== Probable oxidoreductase (PA14_53850), Pseudomonas aeruginosa ==

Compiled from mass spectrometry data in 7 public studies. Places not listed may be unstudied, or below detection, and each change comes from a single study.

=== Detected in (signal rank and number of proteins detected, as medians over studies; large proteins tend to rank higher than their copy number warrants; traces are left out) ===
- cultured cells [rank 1100 of 2600 (6 studies, 750 to 1700)]

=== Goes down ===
- Pseudomonas aeruginosa UCBPP-PA14 cells in MOPS minimal medium; nutrient-replete growth vs 48 h nitrogen starvation: 3.3× (n=4)
- Pseudomonas aeruginosa PA14 liquid cultures; 3 h vs 1 h of growth: 2× (n=4)